ATL1 (Atlastin-1) in Macaca mulatta

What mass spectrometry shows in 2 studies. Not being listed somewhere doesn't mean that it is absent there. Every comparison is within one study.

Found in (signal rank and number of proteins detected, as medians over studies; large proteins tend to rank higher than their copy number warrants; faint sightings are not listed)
  frontal pole: no. 550 of 6000 (1 study)
  supramarginal gyrus: no. 560 of 6200 (1 study)
  superior temporal gyrus: no. 560 of 6000 (1 study)
  hypothalamus: no. 690 of 6100 (1 study)
  entorhinal cortex: no. 560 of 1300 (1 study)
  hippocampus: no. 1300 of 5800 (1 study)
  dorsolateral prefrontal cortex: no. 630 of 1100 (1 study)
  primary visual cortex: no. 700 of 1200 (1 study)
  aortic arch: no. 1900 of 4800 (1 study)
  thymus: no. 2700 of 6800 (1 study)
  pituitary gland: no. 3100 of 7200 (1 study)
  ileocecum: no. 2800 of 5300 (1 study)
  fallopian tube: no. 3800 of 6400 (1 study)